== Eaf1 ELL-associated factor 1, Mus musculus ==

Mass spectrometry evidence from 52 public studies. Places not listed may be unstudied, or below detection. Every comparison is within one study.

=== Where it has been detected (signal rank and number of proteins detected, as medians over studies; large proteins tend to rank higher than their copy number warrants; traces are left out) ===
pluripotent stem cells [no. 2400 of 7000 (1 study)]
BV-2 cells [no. 2600 of 7100 (2 studies, 480 to 4800)]
Th17 cells [no. 3000 of 6000 (1 study)]
Th2 cells [no. 3500 of 7100 (1 study)]
lung fibroblasts [no. 3500 of 7100 (1 study)]
Hepa 1-6 cells [no. 3800 of 7800 (1 study)]
CGR8 cells [no. 3400 of 6000 (1 study)]
CD8+ T cells [no. 3800 of 7400 (4 studies, 2900 to 5400)]
microglia [no. 3800 of 7000 (1 study)]
cultured microglia [no. 3900 of 7000 (1 study)]
CD4+ T cells [no. 4200 of 7500 (2 studies, 3500 to 5000)]
LLC cells [no. 3600 of 5500 (1 study)]
Ba/F3 cells [no. 3700 of 5700 (1 study)]
mIMCD3 cells [no. 3700 of 5400 (1 study)]
lymph node T cells [no. 4300 of 7000 (1 study)]
anterior presomitic mesoderm [no. 4700 of 7800 (1 study)]
pancreatic cancer cells [no. 4500 of 7100 (1 study)]
embryonic stem cells [no. 4500 of 6800 (7 studies, 2500 to 5200)]
ML-1 cells [no. 4600 of 7000 (1 study)]
embryonic fibroblasts [no. 5000 of 8000 (2 studies, 4600 to 5300)]
bone marrow-derived macrophages [no. 4700 of 7000 (2 studies, 4200 to 5100)]
somites [no. 4900 of 7800 (1 study)]
T cells [no. 4900 of 7400 (1 study)]
liver [no. 5400 of 8600 (3 studies, 3100 to 7000)]
posterior presomitic mesoderm [no. 5200 of 7800 (1 study)]
spleen [no. 5500 of 8600 (2 studies, 5300 to 5800)]
blood progenitor cells [no. 5700 of 8300 (1 study)]
IMG microglial cells [no. 5600 of 8100 (1 study)]
testis [no. 6200 of 9600 (2 studies, 5800 to 6700)]
brain [no. 7200 of 11000 (1 study)]
kidney [no. 7200 of 11000 (1 study)]

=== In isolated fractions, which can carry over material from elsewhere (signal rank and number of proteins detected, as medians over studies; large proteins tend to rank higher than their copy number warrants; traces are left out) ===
embryonic stem cells, chromatin [no. 1900 of 7900 (1 study)]

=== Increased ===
activated vs naive [primary B cells from mouse lymph nodes]: 3x (n=3)
LPS and IL-4 (24 h) vs naive [CD19+ B cells sorted from lymph nodes of adult C57BL/6 mice]: 2.7x (n=3)
CD3/CD28 activation for 24 h vs non-stimulated, empty vector [primary CD4+ T cells from mice transduced with an empty vector]: 1.8x (n=4)
CD3/CD28 activation for 48 h vs non-stimulated, empty vector [primary CD4+ T cells from mice transduced with an empty vector]: 2.6x (n=4)
CD3/CD28 stimulation for 48 h vs not stimulated, Foxk1 knockout [CD8+ T cells from wild-type mice]: 2x (n=4)
LPS (24 h) vs untreated, in wild type cells [immortalized adult-derived mouse microglial (IMG) cells]: 1.9x (n=3)
LPS (24 h) vs untreated, in Kdm5b knockout cells [immortalized adult-derived mouse microglial (IMG) cells]: 2.1x (n=3)
Pam3CSK4 priming then transfected Kdo2-lipid A vs untreated [immortalized bone-marrow-derived macrophages from mice]: quantified only in Primed + Kdo2 (n=3)
Foxn1 overexpression vs GFP control, both in hypoxia [cultured mouse keratinocytes co-cultured with dermal fibroblasts]: 2.1x
sepsis-associated acute kidney injury vs sepsis without kidney injury, both 24 h after LPS [kidney of adult male C57BL/6 mice]: 2.7x (n=6)
IFN-γ and LPS (24 h) vs untreated [mouse RAW264.7 macrophage cell line]: quantified only in M1 IFN-γ+LPS (n=3, technical repeats)

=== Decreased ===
zygotene vs leptotene spermatocytes [sorted male germ cells from mouse testis]: 2.6x (n=3)
early diplotene vs late pachytene spermatocytes [sorted male germ cells from mouse testis]: 2.4x (n=3)

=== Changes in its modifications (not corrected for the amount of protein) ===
S165 phosphorylation (Q9D4C5): chronic insulin vs untreated, both insulin-stimulated [mouse 3T3-L1 adipocytes differentiated in culture]: 1.9x higher (n=4)
S165 phosphorylation (Q9D4C5): TNF vs untreated, both insulin-stimulated [mouse 3T3-L1 adipocytes differentiated in culture]: 1.5x higher (n=4)
S165 phosphorylation (Q9D4C5): dexamethasone vs untreated, both unstimulated [mouse 3T3-L1 adipocytes differentiated in culture]: 1.6x higher (n=4)
S165 phosphorylation (Q9D4C5): hepatocyte Lkb1 knockout vs wild type, fasted [liver of adult male fasted mice with inducible hepatocyte-specific Lkb1 deletion or Cre-negative Lkb1 flox littermate controls]: quantified only in WT fasted (n=4)
S165 phosphorylation (Q9D4C5): low dose SKF vs vehicle [striatum of mice]: quantified only in vehicle (n=4)